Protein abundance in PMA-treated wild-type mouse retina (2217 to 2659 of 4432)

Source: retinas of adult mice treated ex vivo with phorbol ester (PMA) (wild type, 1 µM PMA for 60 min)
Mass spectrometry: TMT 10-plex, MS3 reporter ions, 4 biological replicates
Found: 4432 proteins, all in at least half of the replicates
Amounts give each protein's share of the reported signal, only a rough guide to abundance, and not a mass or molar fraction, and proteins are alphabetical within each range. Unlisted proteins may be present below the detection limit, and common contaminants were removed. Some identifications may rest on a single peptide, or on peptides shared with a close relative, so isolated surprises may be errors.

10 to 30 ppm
Gene,Description
Acbd5,Acyl-CoA-binding domain-containing protein 5
Aco1,Cytoplasmic aconitate hydratase
Acss2,"Acetyl-coenzyme A synthetase, cytoplasmic"
Actr10,Actin-related protein 10
Actr1b,Beta-centractin
Adam9,Disintegrin and metalloproteinase domain-containing protein 9
Adat3,Probable inactive tRNA-specific adenosine deaminase-like protein 3
Adpgk,ADP-dependent glucokinase
Adsl,Adenylosuccinate lyase
Adss1,Adenylosuccinate synthetase isozyme 1
Aftph,Aftiphilin
Agap2,"Arf-GAP with GTPase, ANK repeat and PH domain-containing protein 2"
Ago3,Protein argonaute-3
Akap1,"A-kinase anchor protein 1, mitochondrial"
Akap8l,A-kinase anchor protein 8-like
Alad,Delta-aminolevulinic acid dehydratase
Alg2,"Alpha-1,3/1,6-mannosyltransferase ALG2"
Aloxe3,Hydroperoxide isomerase ALOXE3
Amdhd2,N-acetylglucosamine-6-phosphate deacetylase
Ankrd46,Ankyrin repeat domain-containing protein 46
Apeh,Acylamino-acid-releasing enzyme
Aplp2,Amyloid beta precursor like protein 2
Appl1,DCC-interacting protein 13-alpha
Arfgef2,Brefeldin A-inhibited guanine nucleotide-exchange protein 2
Arhgap1,Rho GTPase-activating protein 1
Arhgap21,Rho GTPase-activating protein 21
Arhgap5,Rho GTPase-activating protein 5
Arl6ip4,ADP-ribosylation factor-like protein 6-interacting protein 4
Atat1,Alpha-tubulin N-acetyltransferase 1
Atp13a1,Endoplasmic reticulum transmembrane helix translocase
Atp5mc2,"ATP synthase F(0) complex subunit C2, mitochondrial"
Atp5mj,"ATP synthase F(0) complex subunit j, mitochondrial"
Atp6v0d1,V-type proton ATPase subunit d 1
Atpaf1,ATP synthase mitochondrial F1 complex assembly factor 1
Aup1,Lipid droplet-regulating VLDL assembly factor AUP1
Bag5,BAG family molecular chaperone regulator 5
Baz2a,Bromodomain adjacent to zinc finger domain protein 2A
Bbs2,BBSome complex member BBS2
Blmh,Bleomycin hydrolase
Bnc2,Zinc finger protein basonuclin-2
Borcs7,BLOC-1-related complex subunit 7
Bphl,Serine hydrolase BPHL
Brd7,Bromodomain-containing protein 7
Cad,Multifunctional protein CAD
Cadm4,Cell adhesion molecule 4
Camk2n2,Calcium/calmodulin-dependent protein kinase II inhibitor 2
Camsap3,Calmodulin-regulated spectrin-associated protein 3
Carmil2,"Capping protein, Arp2/3 and myosin-I linker protein 2"
Cavin3,Caveolae-associated protein 3
Cbln1,Cerebellin-1
Cbr3,Carbonyl reductase [NADPH] 3
Cbx1,Chromobox protein homolog 1
Ccdc86,Coiled-coil domain-containing protein 86
Ccdc92,Coiled-coil domain-containing protein 92
Cd82,CD82 antigen
Cdc26,Anaphase-promoting complex subunit CDC26
Cdk11b,Cyclin-dependent kinase 11B
Cdk12,Cyclin-dependent kinase 12
Cdk2ap2,Cyclin-dependent kinase 2-associated protein 2
Cdk7,Cyclin-dependent kinase 7
Cds2,Phosphatidate cytidylyltransferase 2
Cenpe,Centromere-associated protein E
Cep131,Centrosomal protein of 131 kDa
Cep135,Centrosomal protein of 135 kDa
Cep170b,Centrosomal protein of 170 kDa protein B
Chd1,Chromodomain-helicase-DNA-binding protein 1
Chd2,Chromodomain-helicase-DNA-binding protein 2
Chd9,Chromodomain-helicase-DNA-binding protein 9
Chid1,Chitinase domain-containing protein 1
Chmp2b,Charged multivesicular body protein 2b
Clcn3,H(+)/Cl(-) exchange transporter 3
Cmc2,COX assembly mitochondrial protein 2 homolog
Cnpy2,Protein canopy homolog 2
Cnpy3,Protein canopy homolog 3
Coa3,"Cytochrome c oxidase assembly factor 3 homolog, mitochondrial"
Col1a2,Collagen alpha-2(I) chain
Col4a2,Collagen alpha-2(IV) chain
Cops2,COP9 signalosome complex subunit 2
Coq7,"NADPH-dependent 3-demethoxyubiquinone 3-hydroxylase, mitochondrial"
Coro7,Coronin-7
Cox19,Cytochrome c oxidase assembly protein COX19
Cox7a2,"Cytochrome c oxidase subunit 7A2, mitochondrial"
Cpne1,Copine-1
Cpsf6,Cleavage and polyadenylation specificity factor subunit 6
Crebbp,Histone lysine acetyltransferase CREBBP
Crygc,Gamma-crystallin C
Cse1l,Exportin-2
Cspg5,Chondroitin sulfate proteoglycan 5
Ctif,CBP80/20-dependent translation initiation factor
Ctr9,RNA polymerase-associated protein CTR9 homolog
Ctsz,Cathepsin Z
Cul4b,Cullin-4B
Cul5,Cullin-5
Cyb5r3,NADH-cytochrome b5 reductase 3
Ddx18,ATP-dependent RNA helicase DDX18
Ddx56,Probable ATP-dependent RNA helicase DDX56
Dhodh,"Dihydroorotate dehydrogenase (quinone), mitochondrial"
Dhx29,ATP-dependent RNA helicase DHX29
Dis3,Exosome complex exonuclease RRP44
Dlgap3,Disks large-associated protein 3
Dmwd,Dystrophia myotonica WD repeat-containing protein
Dnaja3,"DnaJ homolog subfamily A member 3, mitochondrial"
Dnajb12,DnaJ homolog subfamily B member 12
Dnajc15,DnaJ homolog subfamily C member 15
Dock7,Dedicator of cytokinesis protein 7
Dpp6,A-type potassium channel modulatory protein DPP6
Drg1,Developmentally-regulated GTP-binding protein 1
Dst,Dystonin
Dync1li2,Cytoplasmic dynein 1 light intermediate chain 2
Ebag9,Receptor-binding cancer antigen expressed on SiSo cells
Eftud2,116 kDa U5 small nuclear ribonucleoprotein component
Eif2b1,Translation initiation factor eIF2B subunit alpha
Eif2s1,Eukaryotic translation initiation factor 2 subunit 1
Eif3i,Eukaryotic translation initiation factor 3 subunit I
Elavl3,ELAV-like protein 3
Elavl4,ELAV-like protein 4
Eloc,Elongin-C
Emc10,ER membrane protein complex subunit 10
Endog,"Endonuclease G, mitochondrial"
Ep400,E1A-binding protein p400
Erc2,ERC protein 2
Erich5,Glutamate-rich protein 5
Exosc1,Exosome complex component CSL4
Fam117b,Protein FAM117B
Fam32a,Protein FAM32A
Farp1,"FERM, ARHGEF and pleckstrin domain-containing protein 1"
Fdxr,"NADPH:adrenodoxin oxidoreductase, mitochondrial"
Fech,"Ferrochelatase, mitochondrial"
Fhod3,FH1/FH2 domain-containing protein 3
Flot1,Flotillin-1
Fmn2,Formin-2
Fmr1,Fragile X messenger ribonucleoprotein 1
Frmd4a,FERM domain-containing protein 4A
Fxr1,RNA-binding protein FXR1
Fxr2,RNA-binding protein FXR2
Gab1,GRB2-associated-binding protein 1
Gabra1,Gamma-aminobutyric acid receptor subunit alpha-1
Galnt6,Polypeptide N-acetylgalactosaminyltransferase 6
Galt,Galactose-1-phosphate uridylyltransferase
Gapvd1,GTPase-activating protein and VPS9 domain-containing protein 1
Gcc2,GRIP and coiled-coil domain-containing protein 2
Gcdh,"Glutaryl-CoA dehydrogenase, mitochondrial"
Gde1,Glycerophosphodiester phosphodiesterase 1
Get3,ATPase GET3
Gigyf1,GRB10-interacting GYF protein 1
Gmps,GMP synthase [glutamine-hydrolyzing]
Gna13,Guanine nucleotide-binding protein subunit alpha-13
Gnaq,Guanine nucleotide-binding protein G(q) subunit alpha
Gnaz,Guanine nucleotide-binding protein G(z) subunit alpha
Gnl1,Guanine nucleotide-binding protein-like 1
Gpd2,"Glycerol-3-phosphate dehydrogenase, mitochondrial"
Gps1,COP9 signalosome complex subunit 1
Gtf2b,Transcription initiation factor IIB
Gucy1a1,Guanylate cyclase soluble subunit alpha-1
Gucy1b1,Guanylate cyclase soluble subunit beta-1
Gulp1,PTB domain-containing engulfment adapter protein 1
Gyg1,Glycogenin-1
Hdac5,Histone deacetylase 5
Hdhd2,Haloacid dehalogenase-like hydrolase domain-containing protein 2
Heatr3,HEAT repeat-containing protein 3
Hmbs,Porphobilinogen deaminase
Hmox2,Heme oxygenase 2
Hnrnph2,Heterogeneous nuclear ribonucleoprotein H2
Hscb,Iron-sulfur cluster co-chaperone protein HscB
Hsdl2,Hydroxysteroid dehydrogenase-like protein 2
Hspa12a,Heat shock 70 kDa protein 12A
Hspa2,Heat shock-related 70 kDa protein 2
Ift74,Intraflagellar transport protein 74 homolog
Iglon5,IgLON family member 5
Inip,SOSS complex subunit C
Ipo5,Importin-5
Irf2bp2,Interferon regulatory factor 2-binding protein 2
Irgq,Immunity-related GTPase family Q protein
Jcad,Junctional cadherin 5-associated protein
Kctd16,BTB/POZ domain-containing protein KCTD16
Kdsr,3-ketodihydrosphingosine reductase
Kif3a,Kinesin-like protein KIF3A
Kifbp,KIF-binding protein
Kng1,Kininogen-1
Kpna2,Importin subunit alpha-1
Kxd1,KxDL motif-containing protein 1
Lama2,Laminin subunit alpha-2
Larp1,La-related protein 1
Larp4b,La-related protein 4B
Lars2,"Probable leucine--tRNA ligase, mitochondrial"
Lbh,Protein LBH
Lbr,Delta(14)-sterol reductase LBR
Lclat1,Lysocardiolipin acyltransferase 1
Lemd2,LEM domain-containing protein 2
Lnpk,Endoplasmic reticulum junction formation protein lunapark
Lonp1,"Lon protease homolog, mitochondrial"
Lrfn2,Leucine-rich repeat and fibronectin type-III domain-containing protein 2
Lrrfip2,Leucine-rich repeat flightless-interacting protein 2
Lsm14b,Protein LSM14 homolog B
Lypla1,Acyl-protein thioesterase 1
Lysmd1,LysM and putative peptidoglycan-binding domain-containing protein 1
Lzic,Protein LZIC
Macir,Macrophage immunometabolism regulator
Magi1,"Membrane-associated guanylate kinase, WW and PDZ domain-containing protein 1"
Map2k6,Dual specificity mitogen-activated protein kinase kinase 6
Map7d2,MAP7 domain-containing protein 2
Mapk1,Mitogen-activated protein kinase 1
Mapk8ip3,C-Jun-amino-terminal kinase-interacting protein 3
Marchf5,E3 ubiquitin-protein ligase MARCHF5
Mat2a,S-adenosylmethionine synthase isoform type-2
Mat2b,Methionine adenosyltransferase 2 subunit beta
Mea1,Male-enhanced antigen 1
Med1,Mediator of RNA polymerase II transcription subunit 1
Metap1,Methionine aminopeptidase 1
Mettl26,Methyltransferase-like 26
Mgll,Monoglyceride lipase
Mia2,Melanoma inhibitory activity protein 2
Mpc2,Mitochondrial pyruvate carrier 2
Mrgbp,MRG/MORF4L-binding protein
Mrpl11,Large ribosomal subunit protein uL11m
Mrpl15,Large ribosomal subunit protein uL15m
Mrpl16,Large ribosomal subunit protein uL16m
Mrpl17,Large ribosomal subunit protein bL17m
Mrpl34,Large ribosomal subunit protein bL34m
Mrpl41,Large ribosomal subunit protein mL41
Mrpl51,Large ribosomal subunit protein mL51
Mrpl53,Large ribosomal subunit protein mL53
Mrpl58,Large ribosomal subunit protein mL62
Mrps18a,Large ribosomal subunit protein mL66
Mrps18c,Small ribosomal subunit protein bS18m
Mrps21,Small ribosomal subunit protein bS21m
Msi1,RNA-binding protein Musashi homolog 1
Mtco2,Cytochrome c oxidase subunit 2
Mtss2,Protein MTSS 2
Mxra7,Matrix-remodeling-associated protein 7
Myl6,Myosin light polypeptide 6
Myt1,Myelin transcription factor 1
Naa10,N-alpha-acetyltransferase 10
Nasp,Nuclear autoantigenic sperm protein
Nat14,Probable N-acetyltransferase 14
Nbea,Neurobeachin
Nckipsd,NCK-interacting protein with SH3 domain
Ncor2,Nuclear receptor corepressor 2
Ndufa13,NADH dehydrogenase [ubiquinone] 1 alpha subcomplex subunit 13
Ndufaf8,NADH dehydrogenase [ubiquinone] 1 alpha subcomplex assembly factor 8
Ndufb8,"NADH dehydrogenase [ubiquinone] 1 beta subcomplex subunit 8, mitochondrial"
Ndufs2,"NADH dehydrogenase [ubiquinone] iron-sulfur protein 2, mitochondrial"
Nfrkb,Nuclear factor related to kappa-B-binding protein
Nlrp1b,"NACHT, LRR and PYD domains-containing protein 1b allele 5"
Nnt,"NAD(P) transhydrogenase, mitochondrial"
Nol3,Nucleolar protein 3
Npc1,NPC intracellular cholesterol transporter 1
Nqo2,Ribosyldihydronicotinamide dehydrogenase [quinone]
Nr2c2,Nuclear receptor subfamily 2 group C member 2
Nr2e3,Photoreceptor-specific nuclear receptor
Nrde2,Nuclear exosome regulator NRDE2
Nrip2,Nuclear receptor-interacting protein 2
Nrn1l,Neuritin-like protein
Nt5c,"5'(3')-deoxyribonucleotidase, cytosolic type"
Nup58,Nucleoporin p58/p45
Nup93,Nuclear pore complex protein Nup93
Nus1,Dehydrodolichyl diphosphate synthase complex subunit Nus1
Nutf2,Nuclear transport factor 2
Nxf1,Nuclear RNA export factor 1
Nxnl1,Nucleoredoxin-like protein 1
Otub1,Ubiquitin thioesterase OTUB1
Oxsr1,Serine/threonine-protein kinase OSR1
Paics,Bifunctional phosphoribosylaminoimidazole carboxylase/phosphoribosylaminoimidazole succinocarboxamide synthetase
Parvb,Beta-parvin
Pcif1,mRNA (2'-O-methyladenosine-N(6)-)-methyltransferase
Pde6d,"Retinal rod rhodopsin-sensitive cGMP 3',5'-cyclic phosphodiesterase subunit delta"
Pes1,Pescadillo homolog
Pex14,Peroxisomal membrane protein PEX14
Pgm3,Phosphoacetylglucosamine mutase
Phactr4,Phosphatase and actin regulator 4
Phf14,PHD finger protein 14
Phf24,PHD finger protein 24
Phlpp1,PH domain leucine-rich repeat-containing protein phosphatase 1
Phyhipl,Phytanoyl-CoA hydroxylase-interacting protein-like
Pip4p2,"Type 2 phosphatidylinositol 4,5-bisphosphate 4-phosphatase"
Pitpnc1,Cytoplasmic phosphatidylinositol transfer protein 1
Pklr,Pyruvate kinase PKLR
Plpp3,Phospholipid phosphatase 3
Plppr3,Phospholipid phosphatase-related protein type 3
Plppr4,Phospholipid phosphatase-related protein type 4
Pnisr,Arginine/serine-rich protein PNISR
Pnpt1,"Polyribonucleotide nucleotidyltransferase 1, mitochondrial"
Poc5,Centrosomal protein POC5
Pofut2,GDP-fucose protein O-fucosyltransferase 2
Pold4,DNA polymerase delta subunit 4
Polk,DNA polymerase kappa
Polr2k,"DNA-directed RNA polymerases I, II, and III subunit RPABC4"
Ppil2,RING-type E3 ubiquitin-protein ligase PPIL2
Ppm1h,Protein phosphatase 1H
Ppme1,Protein phosphatase methylesterase 1
Ppp1r13b,Apoptosis-stimulating of p53 protein 1
Ppp2r5e,Serine/threonine-protein phosphatase 2A 56 kDa regulatory subunit epsilon isoform
Ppp3cb,Serine/threonine-protein phosphatase 2B catalytic subunit beta isoform
Ppt1,Palmitoyl-protein thioesterase 1
Preb,Guanine nucleotide-exchange factor SEC12
Prkar1b,cAMP-dependent protein kinase type I-beta regulatory subunit
Prkra,Interferon-inducible double-stranded RNA-dependent protein kinase activator A
Prnp,Major prion protein
Prom1,Prominin-1
Prpf18,Pre-mRNA-splicing factor 18
Prpf4,U4/U6 small nuclear ribonucleoprotein Prp4
Prrc2b,Protein PRRC2B
Prxl2b,Prostamide/prostaglandin F synthase
Psmd5,26S proteasome non-ATPase regulatory subunit 5
Psmd6,26S proteasome non-ATPase regulatory subunit 6
Psph,Phosphoserine phosphatase
Ptdss2,Phosphatidylserine synthase 2
Ptges2,Prostaglandin E synthase 2
Ptgr2,Prostaglandin reductase 2
Ptpa,Serine/threonine-protein phosphatase 2A activator
Ptrhd1,Putative peptidyl-tRNA hydrolase PTRHD1
Pum1,Pumilio homolog 1
Pvalb,Parvalbumin alpha
Q8K207,Uncharacterized protein C1orf21 homolog
Q9D7E4,UPF0449 protein C19orf25 homolog
Rab18,Ras-related protein Rab-18
Rab5a,Ras-related protein Rab-5A
Rab6b,Ras-related protein Rab-6B
Rabgef1,Rab5 GDP/GTP exchange factor
Rabggta,Geranylgeranyl transferase type-2 subunit alpha
Ramac,RNA guanine-N7 methyltransferase activating subunit
Rars2,"Probable arginine--tRNA ligase, mitochondrial"
Rb1,Retinoblastoma-associated protein
Rbbp7,Histone-binding protein RBBP7
Rbbp9,Serine hydrolase RBBP9
Rbm3,RNA-binding protein 3
Rcn2,Reticulocalbin-2
Rdh11,Retinol dehydrogenase 11
Rdh14,Retinol dehydrogenase 14
Rfc3,Replication factor C subunit 3
Rhog,Rho-related GTP-binding protein RhoG
Rmdn3,Regulator of microtubule dynamics protein 3
Rnaseh2b,Ribonuclease H2 subunit B
Rnf213,E3 ubiquitin-protein ligase RNF213
Rnh1,Ribonuclease inhibitor
Rock1,Rho-associated protein kinase 1
Rplp1,Large ribosomal subunit protein P1
Rps6ka4,Ribosomal protein S6 kinase alpha-4
Rrp15,RRP15-like protein
Rsbn1,Lysine-specific demethylase 9
RtcA,RNA 3'-terminal phosphate cyclase
Rufy1,RUN and FYVE domain-containing protein 1
Rxrb,Retinoic acid receptor RXR-beta
Samhd1,Deoxynucleoside triphosphate triphosphohydrolase SAMHD1
Scamp5,Secretory carrier-associated membrane protein 5
Scg5,Neuroendocrine protein 7B2
Scgn,Secretagogin
Scn9a,Sodium channel protein type 9 subunit alpha
Sdf2,Stromal cell-derived factor 2
Sec14l2,SEC14-like protein 2
Sec63,Translocation protein SEC63 homolog
Selenom,Selenoprotein M
Selenos,Selenoprotein S
Septin2,Septin-2
Septin9,Septin-9
Serf2,Small EDRK-rich factor 2
Sf3a2,Splicing factor 3A subunit 2
Sgpp1,Sphingosine-1-phosphate phosphatase 1
Six6,Homeobox protein SIX6
Slc2a3,"Solute carrier family 2, facilitated glucose transporter member 3"
Slc39a7,Zinc transporter SLC39A7
Slc4a8,Electroneutral sodium bicarbonate exchanger 1
Slx9,Ribosome biogenesis protein SLX9 homolog
Snap23,Synaptosomal-associated protein 23
Snap29,Synaptosomal-associated protein 29
Snta1,Alpha-1-syntrophin
Snx27,Sorting nexin-27
Sorbs3,Vinexin
Sphkap,A-kinase anchor protein SPHKAP
Spire1,Protein spire homolog 1
Sqor,"Sulfide:quinone oxidoreductase, mitochondrial"
Srprb,Signal recognition particle receptor subunit beta
Sst,Somatostatin
Stau2,Double-stranded RNA-binding protein Staufen homolog 2
Stim1,Stromal interaction molecule 1
Stk38l,Serine/threonine-protein kinase 38-like
Strip1,Striatin-interacting protein 1
Strn3,Striatin-3
Sts,Steryl-sulfatase
Stx17,Syntaxin-17
Stxbp6,Syntaxin-binding protein 6
Supt16h,FACT complex subunit SPT16
Syn2,Synapsin-2
Tagln2,Transgelin-2
Tanc1,Protein TANC1
Tcf20,Transcription factor 20
Tcf25,Ribosome quality control complex subunit TCF25
Tdrd7,Tudor domain-containing protein 7
Tef,Thyrotroph embryonic factor
Terf2ip,Telomeric repeat-binding factor 2-interacting protein 1
Tgm2,Protein-glutamine gamma-glutamyltransferase 2
Tia1,Cytotoxic granule associated RNA binding protein TIA1
Tial1,Nucleolysin TIAR
Tinagl1,Tubulointerstitial nephritis antigen-like
Tma16,Translation machinery-associated protein 16
Tmed9,Transmembrane emp24 domain-containing protein 9
Tmem214,Transmembrane protein 214
Tmem230,Transmembrane protein 230
Tmem30a,Cell cycle control protein 50A
Tmem87a,Transmembrane protein 87A
Tmod3,Tropomodulin-3
Tmub1,Transmembrane and ubiquitin-like domain-containing protein 1
Tmx2,Thioredoxin-related transmembrane protein 2
Tnpo1,Transportin-1
Tns3,Tensin-3
Tollip,Toll-interacting protein
Traf3ip3,TRAF3-interacting JNK-activating modulator
Trappc14,Trafficking protein particle complex subunit 14
Trim2,Tripartite motif-containing protein 2
Trim9,E3 ubiquitin-protein ligase TRIM9
Trip10,Cdc42-interacting protein 4
Ttc7b,Tetratricopeptide repeat protein 7B
Txn2,"Thioredoxin, mitochondrial"
Ufc1,Ubiquitin-fold modifier-conjugating enzyme 1
Ufd1,Ubiquitin recognition factor in ER-associated degradation protein 1
Usp39,Ubiquitin carboxyl-terminal hydrolase 39
Usp4,Ubiquitin carboxyl-terminal hydrolase 4
Usp8,Ubiquitin carboxyl-terminal hydrolase 8
Vbp1,Prefoldin subunit 3
Vma12,Vacuolar ATPase assembly protein VMA12
Vwa5a,von Willebrand factor A domain-containing protein 5A
Wac,WW domain-containing adapter protein with coiled-coil
Wapl,Wings apart-like protein homolog
Wars1,"Tryptophan--tRNA ligase, cytoplasmic"
Wdr33,pre-mRNA 3' end processing protein WDR33
Wnk2,Serine/threonine-protein kinase WNK2
Xpnpep1,Xaa-Pro aminopeptidase 1
Yaf2,YY1-associated factor 2
Yju2,Splicing factor YJU2
Yme1l1,ATP-dependent zinc metalloprotease YME1L1
Zc3hc1,Zinc finger C3HC-type protein 1
Zcrb1,Zinc finger CCHC-type and RNA-binding motif-containing protein 1
Zfyve1,Zinc finger FYVE domain-containing protein 1
Zfyve19,Abscission/NoCut checkpoint regulator
Zmat4,Zinc finger matrin-type protein 4
Znf12,Zinc finger protein 12
Znf260,Zinc finger protein 260
Znf281,Zinc finger protein 281
Znf346,Zinc finger protein 346
Znf354b,Zinc finger protein 354B
Znf609,Zinc finger protein 609
Znf687,Zinc finger protein 687
Znf76,Zinc finger protein 76